UDP-glucose 4-epimerase 3 (UGE-3), Oryza sativa

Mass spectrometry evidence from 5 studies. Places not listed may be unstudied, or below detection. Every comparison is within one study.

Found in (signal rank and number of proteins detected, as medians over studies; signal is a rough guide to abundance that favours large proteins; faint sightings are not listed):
• leaf (Oryza sativa with Magnaporthe oryzae) | rank 1500 of 2300 (1 study)
• seed | rank 3400 of 6000 (1 study)
• leaf | rank 4400 of 7500 (5 studies, 2000 to 5500)

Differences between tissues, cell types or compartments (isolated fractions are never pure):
• seed vs leaf — Oryza sativa — 1.6-fold higher (n=3)